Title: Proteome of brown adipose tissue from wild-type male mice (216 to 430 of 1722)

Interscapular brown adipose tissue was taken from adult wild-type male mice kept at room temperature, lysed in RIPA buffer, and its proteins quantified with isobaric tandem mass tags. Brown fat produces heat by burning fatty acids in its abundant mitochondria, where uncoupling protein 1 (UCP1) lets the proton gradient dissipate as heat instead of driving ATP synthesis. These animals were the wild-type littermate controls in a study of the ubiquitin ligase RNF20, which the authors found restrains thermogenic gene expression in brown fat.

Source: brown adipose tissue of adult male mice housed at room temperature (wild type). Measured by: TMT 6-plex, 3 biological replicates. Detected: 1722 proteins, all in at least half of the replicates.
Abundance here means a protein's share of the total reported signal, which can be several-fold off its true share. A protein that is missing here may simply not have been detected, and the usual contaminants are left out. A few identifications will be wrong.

216. ADP-ribosylation factor 3 (Arf3/Arf1/Arf2): 0.11%
217. Parvalbumin alpha (Pvalb): 0.11%
218. Haptoglobin (Hp): 0.11%
219. Kininogen-1 (Kng1): 0.11%
220. Ubiquinone biosynthesis protein COQ9, mitochondrial (Coq9): 0.11%
221. Prohibitin 1 (Phb1): 0.11%
222. Amine oxidase [flavin-containing] B (Maob): 0.11%
223. Thyroid hormone-inducible hepatic protein (Thrsp): 0.11%
224. Aldo-keto reductase family 1 member B1 (Akr1b1): 0.11%
225. Cytochrome c oxidase subunit 5B, mitochondrial (Cox5b): 0.11%
226. 3-hydroxyisobutyrate dehydrogenase, mitochondrial (Hibadh): 0.11%
227. Prohibitin-2 (Phb2): 0.1%
228. Inorganic pyrophosphatase (Ppa1): 0.1%
229. NADH dehydrogenase [ubiquinone] iron-sulfur protein 4, mitochondrial (Ndufs4): 0.1%
230. Cytoplasmic aconitate hydratase (Aco1): 0.1%
231. Ethylmalonyl-CoA decarboxylase (Echdc1): 0.1%
232. Rab GDP dissociation inhibitor beta (Gdi2): 0.1%
233. NADH dehydrogenase [ubiquinone] flavoprotein 2, mitochondrial (Ndufv2): 0.1%
234. Heat shock protein 75 kDa, mitochondrial (Trap1): 0.1%
235. Heat shock protein HSP 90-alpha (Hsp90aa1): 0.1%
236. Sarcoplasmic/endoplasmic reticulum calcium ATPase 2 (Atp2a2): 0.1%
237. Parkinson disease protein 7 homolog (Park7): 0.099%
238. Serine/threonine-protein phosphatase 2A 65 kDa regulatory subunit A alpha isoform (Ppp2r1a): 0.099%
239. Endoplasmin (Hsp90b1): 0.099%
240. Myosin light chain 1/3, skeletal muscle isoform (Myl1): 0.099%
241. Peroxiredoxin-6 (Prdx6): 0.098%
242. Peroxiredoxin-2 (Prdx2): 0.098%
243. Eukaryotic initiation factor 4A-I (Eif4a1): 0.098%
244. MICOS complex subunit Mic19 (Chchd3): 0.096%
245. [Pyruvate dehydrogenase (acetyl-transferring)] kinase isozyme 4, mitochondrial (Pdk4): 0.095%
246. Mitochondrial import inner membrane translocase subunit TIM44 (Timm44): 0.095%
247. Sodium/potassium-transporting ATPase subunit alpha-2 (Atp1a2): 0.095%
248. Cytochrome c oxidase subunit 5A, mitochondrial (Cox5a): 0.093%
249. Basigin (Bsg): 0.093%
250. Sorting and assembly machinery component 50 homolog (Samm50): 0.093%
251. CDGSH iron-sulfur domain-containing protein 1 (Cisd1): 0.093%
252. EH domain-containing protein 1 (Ehd1): 0.093%
253. NADH dehydrogenase [ubiquinone] 1 beta subcomplex subunit 10 (Ndufb10): 0.092%
254. Sarcalumenin (Srl): 0.092%
255. Talin-1 (Tln1): 0.089%
256. Enoyl-CoA delta isomerase 2 (Eci2): 0.088%
257. Very-long-chain 3-oxoacyl-CoA reductase (Hsd17b12): 0.088%
258. Enoyl-[acyl-carrier-protein] reductase, mitochondrial (Mecr): 0.088%
259. Isocitrate dehydrogenase [NAD] subunit gamma 1, mitochondrial (Idh3g): 0.087%
260. Flavin-containing monooxygenase 1 (Fmo1): 0.086%
261. Vitamin D-binding protein (Gc): 0.086%
262. NADH dehydrogenase [ubiquinone] iron-sulfur protein 8, mitochondrial (Ndufs8): 0.085%
263. GrpE protein homolog 1, mitochondrial (Grpel1): 0.084%
264. Moesin (Msn): 0.083%
265. Succinyl-CoA:3-ketoacid coenzyme A transferase 1, mitochondrial (Oxct1): 0.083%
266. Acyl-CoA dehydrogenase family member 10 (Acad10): 0.083%
267. Small ribosomal subunit protein eS4 (Rps4x): 0.083%
268. Alpha-actinin-3 (Actn3): 0.083%
269. Laminin subunit gamma-1 (Lamc1): 0.082%
270. NADH dehydrogenase [ubiquinone] 1 alpha subcomplex subunit 13 (Ndufa13): 0.082%
271. Actin, alpha skeletal muscle (Acta1): 0.081%
272. NADH dehydrogenase [ubiquinone] 1 alpha subcomplex subunit 9, mitochondrial (Ndufa9): 0.081%
273. Carbonic anhydrase 2 (Ca2): 0.081%
274. NADH dehydrogenase [ubiquinone] iron-sulfur protein 6, mitochondrial (Ndufs6): 0.081%
275. Protein disulfide-isomerase (P4hb): 0.08%
276. Ceruloplasmin (Cp): 0.08%
277. NADH dehydrogenase [ubiquinone] 1 alpha subcomplex subunit 12 (Ndufa12): 0.08%
278. NADH dehydrogenase [ubiquinone] 1 alpha subcomplex subunit 2 (Ndufa2): 0.079%
279. Large ribosomal subunit protein eL6 (Rpl6): 0.079%
280. NADH dehydrogenase [ubiquinone] 1 alpha subcomplex subunit 6 (Ndufa6): 0.079%
281. Guanine nucleotide-binding protein G(I)/G(S)/G(T) subunit beta-2 (Gnb2): 0.078%
282. Laminin subunit beta-1 (Lamb1): 0.078%
283. Mitochondrial 2-oxoglutarate/malate carrier protein (Slc25a11): 0.078%
284. Succinate--CoA ligase [GDP-forming] subunit beta, mitochondrial (Suclg2): 0.077%
285. LETM1 domain-containing protein 1 (Letmd1): 0.076%
286. Peroxiredoxin-like 2A (Prxl2a): 0.076%
287. Glycerol kinase (Gk): 0.076%
288. 4-trimethylaminobutyraldehyde dehydrogenase (Aldh9a1): 0.075%
289. Monoglyceride lipase (Mgll): 0.075%
290. Heterogeneous nuclear ribonucleoproteins A2/B1 (Hnrnpa2b1): 0.075%
291. NADH dehydrogenase [ubiquinone] iron-sulfur protein 3, mitochondrial (Ndufs3): 0.075%
292. cAMP-dependent protein kinase catalytic subunit alpha (Prkaca): 0.074%
293. Elongation factor 1-gamma (Eef1g): 0.074%
294. Acyl-coenzyme A thioesterase 2, mitochondrial (Acot2): 0.073%
295. Methanethiol oxidase (Selenbp1/Selenbp2): 0.073%
296. Glutathione S-transferase kappa 1 (Gstk1): 0.073%
297. Mitochondrial amidoxime reducing component 2 (Mtarc2): 0.073%
298. Dehydrogenase/reductase SDR family member 4 (Dhrs4): 0.072%
299. Acyl-coenzyme A thioesterase 11 (Acot11): 0.072%
300. Ubiquitin-conjugating enzyme E2 N (Ube2n): 0.072%
301. Prolargin (Prelp): 0.072%
302. Profilin-1 (Pfn1): 0.071%
303. Monocarboxylate transporter 1 (Slc16a1): 0.071%
304. Peroxisomal multifunctional enzyme type 2 (Hsd17b4): 0.07%
305. Cytochrome c1, heme protein, mitochondrial (Cyc1): 0.069%
306. Dehydrogenase/reductase SDR family member 7 (Dhrs7): 0.069%
307. Adenylosuccinate synthetase isozyme 1 (Adss1): 0.069%
308. Guanine nucleotide-binding protein G(s) subunit alpha isoforms short (Gnas): 0.068%
309. Sterol carrier protein 2 (Scp2): 0.068%
310. Cofilin-1 (Cfl1): 0.067%
311. Medium-chain acyl-CoA ligase ACSF2, mitochondrial (Acsf2): 0.067%
312. T-complex protein 1 subunit theta (Cct8): 0.067%
313. Acidic leucine-rich nuclear phosphoprotein 32 family member A (Anp32a): 0.067%
314. Rho GDP-dissociation inhibitor 1 (Arhgdia): 0.066%
315. Cytochrome c oxidase subunit 7C, mitochondrial (Cox7c): 0.066%
316. Pyruvate dehydrogenase protein X component, mitochondrial (Pdhx): 0.066%
317. Ras-related protein Rab-7a (Rab7a): 0.066%
318. UTP--glucose-1-phosphate uridylyltransferase (Ugp2): 0.066%
319. Heterogeneous nuclear ribonucleoprotein U (Hnrnpu): 0.066%
320. Cytoplasmic dynein 1 heavy chain 1 (Dync1h1): 0.066%
321. Troponin T, fast skeletal muscle (Tnnt3): 0.065%
322. Basement membrane-specific heparan sulfate proteoglycan core protein (Hspg2): 0.064%
323. 1,4-alpha-glucan-branching enzyme (Gbe1): 0.064%
324. Parathymosin (Ptms): 0.064%
325. Small ribosomal subunit protein uS2 (Rpsa): 0.063%
326. Proteasome subunit alpha type-6 (Psma6): 0.062%
327. Thioredoxin (Txn): 0.062%
328. Carbonic anhydrase 1 (Ca1): 0.062%
329. Dolichyl-diphosphooligosaccharide--protein glycosyltransferase subunit 1 (Rpn1): 0.062%
330. 11-beta-hydroxysteroid dehydrogenase 1 (Hsd11b1): 0.061%
331. Mitochondrial pyruvate carrier 2 (Mpc2): 0.061%
332. Acetyl-coenzyme A synthetase, cytoplasmic (Acss2): 0.061%
333. Importin subunit beta-1 (Kpnb1): 0.061%
334. Isochorismatase domain-containing protein 2A (Isoc2a): 0.061%
335. 3-oxoacyl-[acyl-carrier-protein] reductase (Cbr4): 0.061%
336. Glutaryl-CoA dehydrogenase, mitochondrial (Gcdh): 0.061%
337. Complex I assembly factor ACAD9, mitochondrial (Acad9): 0.06%
338. Plasminogen (Plg): 0.06%
339. AP-1 complex subunit beta-1 (Ap1b1): 0.06%
340. (3R)-3-hydroxyacyl-CoA dehydrogenase (Hsd17b8): 0.059%
341. Regulator of microtubule dynamics protein 1 (Rmdn1): 0.058%
342. Polyadenylate-binding protein 1 (Pabpc1): 0.058%
343. Alcohol dehydrogenase class-3 (Adh5): 0.058%
344. Small ribosomal subunit protein eS1 (Rps3a): 0.058%
345. Carbonyl reductase [NADPH] 1 (Cbr1): 0.058%
346. Annexin A1 (Anxa1): 0.058%
347. Prostaglandin E synthase 2 (Ptges2): 0.058%
348. 1-acyl-sn-glycerol-3-phosphate acyltransferase gamma (Agpat3): 0.057%
349. ATP synthase peripheral stalk subunit b, mitochondrial (Atp5pb): 0.057%
350. Nidogen-1 (Nid1): 0.057%
351. Maleylacetoacetate isomerase (Gstz1): 0.057%
352. Cell division control protein 42 homolog (Cdc42): 0.057%
353. Acyl-coenzyme A thioesterase 9, mitochondrial (Acot9/Acot10): 0.057%
354. NADH dehydrogenase [ubiquinone] 1 beta subcomplex subunit 9 (Ndufb9): 0.056%
355. Cytochrome b5 (Cyb5a): 0.056%
356. Phosphatidylethanolamine-binding protein 1 (Pebp1): 0.056%
357. ATP synthase F(1) complex subunit gamma, mitochondrial (Atp5f1c): 0.056%
358. Glycogen phosphorylase, brain form (Pygb): 0.056%
359. 14-3-3 protein beta/alpha (Ywhab): 0.056%
360. Short/branched chain specific acyl-CoA dehydrogenase, mitochondrial (Acadsb): 0.056%
361. Prosaposin (Psap): 0.055%
362. ATPase family AAA domain-containing protein 3A (Atad3a): 0.055%
363. Mitochondrial inner membrane m-AAA protease component AFG3L2 (Afg3l2): 0.055%
364. ADP-ribose glycohydrolase MACROD1 (Macrod1): 0.055%
365. Myelin protein P0 (Mpz): 0.055%
366. Cytosolic 10-formyltetrahydrofolate dehydrogenase (Aldh1l1): 0.055%
367. NADH dehydrogenase [ubiquinone] 1 beta subcomplex subunit 7 (Ndufb7): 0.055%
368. Aspartate aminotransferase, mitochondrial (Got2): 0.054%
369. Heat shock 70 kDa protein 4 (Hspa4): 0.054%
370. Large ribosomal subunit protein uL4 (Rpl4): 0.054%
371. Methylglutaconyl-CoA hydratase, mitochondrial (Auh): 0.054%
372. S-formylglutathione hydrolase (Esd): 0.054%
373. Protein S100-A10 (S100a10): 0.053%
374. [Pyruvate dehydrogenase (acetyl-transferring)] kinase isozyme 2, mitochondrial (Pdk2): 0.053%
375. Nucleolin (Ncl): 0.052%
376. Small ribosomal subunit protein uS13 (Rps18): 0.052%
377. Histone H1.4 (H1-4): 0.052%
378. RNA binding motif protein, X-linked-like-1 (Rbmxl1): 0.052%
379. Guanine nucleotide-binding protein G(i) subunit alpha-2 (Gnai2): 0.052%
380. Large ribosomal subunit protein eL30 (Rpl30): 0.051%
381. Prelamin-A/C (Lmna): 0.051%
382. Serine/threonine-protein phosphatase 2A catalytic subunit alpha isoform (Ppp2ca/Ppp2cb): 0.051%
383. Band 4.1-like protein 2 (Epb41l2): 0.051%
384. Hsc70-interacting protein (St13): 0.051%
385. Non-selective voltage-gated ion channel VDAC3 (Vdac3): 0.051%
386. Troponin I, fast skeletal muscle (Tnni2): 0.05%
387. Transgelin (Tagln): 0.05%
388. Ras-related protein Rab-18 (Rab18): 0.05%
389. Large ribosomal subunit protein uL30 (Rpl7): 0.049%
390. Vacuolar protein sorting-associated protein 35 (Vps35): 0.049%
391. Isobutyryl-CoA dehydrogenase, mitochondrial (Acad8): 0.049%
392. Cysteine sulfinic acid decarboxylase (Csad): 0.049%
393. High mobility group protein B1 (Hmgb1): 0.048%
394. Peroxisomal bifunctional enzyme (Ehhadh): 0.048%
395. ATP synthase peripheral stalk subunit OSCP, mitochondrial (Atp5po): 0.048%
396. Very-long-chain enoyl-CoA reductase (Tecr): 0.048%
397. Histone H1.3 (H1-3): 0.048%
398. S-adenosylhomocysteine hydrolase-like protein 1 (Ahcyl1): 0.048%
399. Mitochondrial carrier homolog 2 (Mtch2): 0.048%
400. Prostaglandin reductase 2 (Ptgr2): 0.047%
401. Troponin C, skeletal muscle (Tnnc2): 0.047%
402. Ras-related protein Rap-1b (Rap1b): 0.047%
403. Lipoprotein lipase (Lpl): 0.047%
404. NADH-ubiquinone oxidoreductase chain 5 (Mtnd5): 0.047%
405. Peroxisomal acyl-coenzyme A oxidase 1 (Acox1): 0.047%
406. Microsomal glutathione S-transferase 1 (Mgst1): 0.046%
407. Protein S100-A13 (S100a13): 0.046%
408. Integrin beta-1 (Itgb1): 0.046%
409. Inorganic pyrophosphatase 2, mitochondrial (Ppa2): 0.046%
410. Calnexin (Canx): 0.046%
411. MICOS complex subunit Mic27 (Apool): 0.046%
412. Small ribosomal subunit protein uS7 (Rps5): 0.045%
413. Long-chain fatty acid transport protein 1 (Slc27a1): 0.045%
414. Apolipoprotein A-IV (Apoa4): 0.045%
415. Branched-chain-amino-acid aminotransferase, mitochondrial (Bcat2): 0.044%
416. Myosin-4 (Myh4/Myh1): 0.044%
417. Ras-related protein Rab-11B (Rab11b/Rab11a): 0.044%
418. NADH dehydrogenase [ubiquinone] 1 beta subcomplex subunit 3 (Ndufb3): 0.044%
419. Fibrinogen alpha chain (Fga): 0.044%
420. Calumenin (Calu): 0.044%
421. Serpin H1 (Serpinh1): 0.044%
422. Succinate-semialdehyde dehydrogenase, mitochondrial (Aldh5a1): 0.043%
423. ATP synthase F(1) complex subunit delta, mitochondrial (Atp5f1d): 0.043%
424. D-dopachrome decarboxylase (Ddt): 0.043%
425. Insulin-degrading enzyme (Ide): 0.043%
426. 3-hydroxyacyl-CoA dehydrogenase type-2 (Hsd17b10): 0.043%
427. Purine nucleoside phosphorylase (Pnp): 0.043%
428. 2-oxoisovalerate dehydrogenase subunit alpha, mitochondrial (Bckdha): 0.043%
429. Gelsolin (Gsn): 0.043%
430. NADH dehydrogenase [ubiquinone] 1 subunit C2 (Ndufc2): 0.043%